# Mus musculus Cramp1 – Protein cramped-like

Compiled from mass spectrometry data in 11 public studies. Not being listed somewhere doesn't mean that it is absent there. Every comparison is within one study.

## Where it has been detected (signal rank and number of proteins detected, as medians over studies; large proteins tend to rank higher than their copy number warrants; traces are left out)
  cortical GFP-negative cells | rank 2800 of 4700 (1 study)
  spermatocytes | rank 3900 of 7000 (1 study)

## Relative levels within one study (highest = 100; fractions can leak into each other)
  fractions of neural stem cells: cytosol 100, whole 62, nucleus 32

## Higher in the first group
  activated vs naive, in primary B cells from mouse lymph nodes: quantified only in Activated control (n=3)
  anti-CD40 + IL-4 (40 h) vs naive, in B cells purified from lymph nodes of adult C57BL/6 mice: quantified only in CD40 + IL-4 (n=3)
  anti-IgM + anti-CD40 + IL-4 (40 h) vs naive, in B cells purified from lymph nodes of adult C57BL/6 mice: quantified only in IgM + CD40 + IL-4 (n=3)
  anti-IgM + IL-4 (40 h) vs naive, in B cells purified from lymph nodes of adult C57BL/6 mice: quantified only in IgM + IL-4 (n=3)
  CD3/CD28 stimulation for 48 h vs not stimulated, Foxk1 knockout, in CD8+ T cells from wild-type mice: 2.3× (n=4)
  2i + LIF medium vs serum + LIF medium, in 46C mouse embryonic stem cells: 1.5× (n=2)

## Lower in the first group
  Compound 27 Elovl1 inhibitor (7 days) vs vehicle, in membrane fraction of bone marrow cells from INR leukemic mice co-cultured with bone marrow endothelial cells: 1.6× (n=3)
  IRE1 knockout vs wild type, in murine T cells: 2× (n=3)

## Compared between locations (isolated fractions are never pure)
  nucleus vs cytosol, in mouse neural stem cells: 2.7× lower (n=4)

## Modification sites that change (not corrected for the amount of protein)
  S304 phosphorylation (Q6PG95): JAK2 V617F vs wild-type JAK2, both untreated, in mouse Ba/F3 pro-B cells expressing JAK2: 2.1× lower (n=4)
  S304 phosphorylation (Q6PG95): ruxolitinib and EPO vs EPO alone, wild-type JAK2, in mouse Ba/F3 pro-B cells expressing JAK2: 2.5× lower (n=4)
  S335 phosphorylation (Q6PG95): Fgfr2 lacking exon 18 fused to Bicc1 vs full-length Fgfr2 fused to Bicc1, in mouse NMuMG mammary epithelial cells stably expressing the indicated construct: 2.1× lower (n=3)
  S651 phosphorylation (Q6PG95): HBSS starvation (1 h) vs fed DMEM, in ULK1-re-expressing cells, in ULK1/ULK2 double knockout mouse embryonic fibroblasts: 1.6× higher (n=5)